trmD, tRNA (guanine-N(1)-)-methyltransferase in Bacteroides thetaiotaomicron [Q8A9C2]

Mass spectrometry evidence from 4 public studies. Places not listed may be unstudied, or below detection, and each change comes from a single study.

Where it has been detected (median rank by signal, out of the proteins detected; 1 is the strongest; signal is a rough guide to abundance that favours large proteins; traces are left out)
* cultured cells (Bacteroides thetaiotaomicron with Agathobacter rectalis) [no. 800 of 2000 (1 study)]
* cultured cells [no. 930 of 1900 (4 studies, 630 to 1100)]

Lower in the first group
* rokA (glucokinase) deletion vs wild type — whole cells of Bacteroides thetaiotaomicron VPI-5482 — 1.7× (n=5)
* rokA deletion in ppGpp0 background vs ppGpp0 alone — whole cells of Bacteroides thetaiotaomicron VPI-5482 — 1.5× (n=6)